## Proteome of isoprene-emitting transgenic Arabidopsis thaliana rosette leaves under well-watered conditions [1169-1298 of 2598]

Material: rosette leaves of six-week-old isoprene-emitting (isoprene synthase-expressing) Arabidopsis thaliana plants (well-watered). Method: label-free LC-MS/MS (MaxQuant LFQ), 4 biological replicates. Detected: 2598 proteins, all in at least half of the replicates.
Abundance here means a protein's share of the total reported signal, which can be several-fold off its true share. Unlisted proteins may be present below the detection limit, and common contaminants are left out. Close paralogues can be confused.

rank	symbol	protein	amount (ppm)
1169	SCD1	DENN domain and WD repeat-containing protein SCD1	71
1170	SDH6	Succinate dehydrogenase subunit 6, mitochondrial	70
1171	CPN10-2	10 kDa chaperonin 2, chloroplastic	70
1172	At5g52970	Thylakoid lumenal 15.0 kDa protein 2, chloroplastic	70
1173	PP2A4/PP2A3	Serine/threonine-protein phosphatase PP2A-4 catalytic subunit	70
1174	SCPL42	Serine carboxypeptidase-like 42	70
1175	PMDH1	Malate dehydrogenase 1, peroxisomal	70
1176	PAA1	Proteasome subunit alpha type-6-A	69
1177	NAD9	NADH dehydrogenase [ubiquinone] iron-sulfur protein 3	69
1178	DPE1	4-alpha-glucanotransferase DPE1, chloroplastic/amyloplastic	69
1179	HO1	Heme oxygenase 1, chloroplastic	69
1180	RPL10AB	Large ribosomal subunit protein uL1y	69
1181	BCCP1	Biotin carboxyl carrier protein of acetyl-CoA carboxylase 1, chloroplastic	69
1182	CARA	Carbamoyl phosphate synthase small chain, chloroplastic	69
1183	SCPL46	Serine carboxypeptidase-like 46	69
1184	CYP73A5	Trans-cinnamate 4-monooxygenase	69
1185	FTRC	Ferredoxin-thioredoxin reductase catalytic chain, chloroplastic	68
1186	BIG3	Brefeldin A-inhibited guanine nucleotide-exchange protein 3	68
1187	GLT1	Glutamate synthase 1 [NADH], chloroplastic	68
1188	PSB28	Photosystem II reaction center PSB28 protein, chloroplastic	68
1189	RPN8A	26S proteasome non-ATPase regulatory subunit 7 homolog A	68
1190	PLDDELTA	Phospholipase D delta	68
1191	At2g21385	Uncharacterized protein	68
1192	CCT2	T-complex protein 1 subunit beta	68
1193	HCF164	Thioredoxin-like protein HCF164, chloroplastic	67
1194	ASE2	Amidophosphoribosyltransferase 2, chloroplastic	67
1195	At2g30620	Histone H1.2	67
1196	IMPL1	Phosphatase IMPL1, chloroplastic	67
1197	CINV1	Alkaline/neutral invertase CINV1	66
1198	PFP-BETA2	Pyrophosphate--fructose 6-phosphate 1-phosphotransferase subunit beta 2	66
1199	DJ1B	Protein DJ-1 homolog B	66
1200	HINT1	Adenylylsulfatase HINT1	66
1201	At3g12050	Uncharacterized protein At3g12050	66
1202	ACX3	Acyl-coenzyme A oxidase 3, peroxisomal	66
1203	SSL4	Protein STRICTOSIDINE SYNTHASE-LIKE 4	66
1204	SYP71	Syntaxin-71	66
1205	At2g35040	MGS-like domain-containing protein	66
1206	At5g19370	Rhodanese-like/PpiC domain-containing protein 12, chloroplastic	66
1207	KIN10	SNF1-related protein kinase catalytic subunit alpha KIN10	66
1208	SAM1	S-adenosylmethionine synthase 1	65
1209	AMI1	Amidase 1	65
1210	OMT1	Flavone 3'-O-methyltransferase 1	65
1211	JAL5	Jacalin-related lectin 5	65
1212	LPD2	Dihydrolipoyl dehydrogenase 2, mitochondrial	65
1213	LTPG6	Non-specific lipid transfer protein GPI-anchored 6	65
1214	At1g55160	WAS/WASL-interacting family protein	65
1215	TPC1	Two pore calcium channel protein 1	65
1216	At1g56110	Nucleolar protein 56	65
1217	At4g13780	Methionine--tRNA ligase, cytoplasmic	65
1218	LHCA6	Photosystem I chlorophyll a/b-binding protein 6, chloroplastic	64
1219	GSTL2	Glutathione S-transferase L2, chloroplastic	64
1220	CURT1C	Protein CURVATURE THYLAKOID 1C, chloroplastic	64
1221	At1g54500	At1g54500/F20D21_31	64
1222	LACS6	Long chain acyl-CoA synthetase 6, peroxisomal	64
1223	At3g44620	acid phosphatase	64
1224	SEC23F	Protein transport protein SEC23 F	64
1225	At5g26710	Glutamate--tRNA ligase, cytoplasmic	64
1226	VHA-B2	V-type proton ATPase subunit B2	64
1227	RACK1B	Small ribosomal subunit protein RACK1y	64
1228	UGT79B2/UGT79B3	UDP-glycosyltransferase 79B2	64
1229	At1g07750	AT1G07750 protein	64
1230	BGAL10	Beta-galactosidase 10	64
1231	At2g33220/MEE4	NADH dehydrogenase [ubiquinone] 1 alpha subcomplex subunit 13-B	64
1232	At2g32520	Alpha/beta-Hydrolases superfamily protein	64
1233	PGIP2	Polygalacturonase inhibitor 2	63
1234	PRS4	Ribose-phosphate pyrophosphokinase 4	63
1235	ENODL19	Early nodulin-like protein 19	63
1236	ATTI6	Defensin-like protein 197	63
1237	EMB2247	Valine--tRNA ligase, chloroplastic/mitochondrial 2	63
1238	NQR	NADPH:quinone oxidoreductase	62
1239	FER3	Ferritin-3, chloroplastic	62
1240	DIR20	Dirigent protein 20	62
1241	At2g40290	Eukaryotic translation initiation factor 2 subunit alpha homolog	62
1242	THIC	Phosphomethylpyrimidine synthase, chloroplastic	62
1243	HPCA1	Leucine-rich repeat receptor protein kinase HPCA1	62
1244	At5g44720	(thale cress) hypothetical protein	62
1245	APP2	Aminopeptidase P2	62
1246	At5g19440	NAD-dependent epimerase/dehydratase domain-containing protein	62
1247	OST3B	Probable dolichyl-diphosphooligosaccharide--protein glycosyltransferase subunit 3B	61
1248	At4g16380	Heavy metal transport/detoxification superfamily protein	61
1249	At1g62640	Beta-ketoacyl-[acyl-carrier-protein] synthase III, chloroplastic	61
1250	NAGK	Acetylglutamate kinase, chloroplastic	61
1251	At4g17830	Acetylornithine deacetylase	61
1252	atpI	ATP synthase subunit a, chloroplastic	61
1253	PBD1	Proteasome subunit beta type-2-A	61
1254	OXP1	5-oxoprolinase 1	61
1255	At5g53140	Probable protein phosphatase 2C 76	61
1256	EMB3004	Bifunctional 3-dehydroquinate dehydratase/shikimate dehydrogenase, chloroplastic	61
1257	AT5G56350.1		61
1258	TMN12	Transmembrane 9 superfamily member 12	60
1259	HSK	Homoserine kinase	60
1260	DAPF	Diaminopimelate epimerase, chloroplastic	60
1261	AT4G29260.1		60
1262	At1g17220	Translation initiation factor IF-2, chloroplastic	60
1263	TAT	Tyrosine aminotransferase	60
1264	GSTU17	Glutathione S-transferase U17	60
1265	ACX4	Acyl-coenzyme A oxidase 4, peroxisomal	60
1266	At2g31390/At1g06030/At1g06020	Probable fructokinase-1	60
1267	CCB1	Protein COFACTOR ASSEMBLY OF COMPLEX C SUBUNIT B CCB1, chloroplastic	60
1268	FKFBP	6-phosphofructo-2-kinase/fructose-2,6-bisphosphatase	60
1269	At5g47030	ATP synthase subunit delta', mitochondrial	60
1270	FKBP17-2	Peptidyl-prolyl cis-trans isomerase FKBP17-2, chloroplastic	60
1271	TUBB6	Tubulin beta-6 chain	60
1272	BPA1	Binding partner of ACD11 1	59
1273	At5g14590	Isocitrate dehydrogenase [NADP], chloroplastic/mitochondrial	59
1274	PYG7	Tetratricopeptide repeat domain-containing protein PYG7, chloroplastic	59
1275	CGS1	Cystathionine gamma-synthase 1, chloroplastic	59
1276	TIC22	Protein TIC 22, chloroplastic	59
1277	At3g62360	Uncharacterized protein At3g62360	59
1278	At2g30930	Expressed protein	59
1279	FPS1	Farnesyl pyrophosphate synthase 1, mitochondrial	59
1280	PIP2-2	Aquaporin PIP2-2	59
1281	CXE12	Probable carboxylesterase 12	59
1282	DEGP8	Protease Do-like 8, chloroplastic	59
1283	At3g03100	Probable NADH dehydrogenase [ubiquinone] 1 alpha subcomplex subunit 12	58
1284	At5g16150	Plastidic glucose transporter 4	58
1285	BIP1	Heat shock 70 kDa protein BIP1	58
1286	PYD1	Dihydropyrimidine dehydrogenase (NADP(+)), chloroplastic	58
1287	SDH5	Succinate dehydrogenase subunit 5, mitochondrial	58
1288	At4g31340	Uncharacterized protein At4g31340	58
1289	SDH2-1/SDH2-2	Succinate dehydrogenase [ubiquinone] iron-sulfur subunit 1, mitochondrial	58
1290	VLN3	Villin-3	58
1291	RGP1	UDP-arabinopyranose mutase 1	58
1292	ICR2	Interactor of constitutive active ROPs 2, chloroplastic	58
1293	CYP97C1	Carotene epsilon-monooxygenase, chloroplastic	58
1294	ALDH3I1	Aldehyde dehydrogenase family 3 member I1, chloroplastic	58
1295	SBP1	Selenium-binding protein 1	58
1296	MAP65-1	65-kDa microtubule-associated protein 1	58
1297	PIP1-3	Aquaporin PIP1-3	58
1298	EDD1	Glycine--tRNA ligase, chloroplastic/mitochondrial 2	58